Title: Pseudomonas putida PP_5120 – Aldehyde dehydrogenase

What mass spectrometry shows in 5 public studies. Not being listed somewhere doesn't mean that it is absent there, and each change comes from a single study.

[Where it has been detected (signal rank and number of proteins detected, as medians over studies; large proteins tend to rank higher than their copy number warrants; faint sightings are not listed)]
cultured cells | rank 1100 of 1800 (4 studies, 920 to 1300)

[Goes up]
fleQ deletion vs parent strain [engineered Pseudomonas putida KT2440 strain 2162 cells]: 3.2x (n=4)
gacA deletion vs parent strain [engineered Pseudomonas putida KT2440 strain 2162 cells]: 2.5x (n=4)
acetate vs glucose as carbon source [Pseudomonas putida KT2440 wild-type strain cultures]: 6.9x (n=3)
24 h vs 8 h in deepwell plates [Pseudomonas putida KT2440 engineered strain 2595]: 2x (n=3)
48 h vs 8 h in deepwell plates [Pseudomonas putida KT2440 engineered strain 2595]: 1.6x (n=3)
24 h vs 8 h in tubes [Pseudomonas putida KT2440 engineered strain 2595]: 2.8x (n=3)
48 h vs 8 h in tubes [Pseudomonas putida KT2440 engineered strain 2595]: 2.9x (n=3)